# DG 14:0_20:0

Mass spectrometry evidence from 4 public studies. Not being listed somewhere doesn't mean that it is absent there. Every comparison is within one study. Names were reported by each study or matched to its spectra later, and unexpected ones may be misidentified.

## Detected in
blood serum (Bos taurus) | 1 study
A549 cells (Homo sapiens) | 1 study
blood plasma (Homo sapiens) | 1 study
white adipose tissue (Myotis lucifugus) | 1 study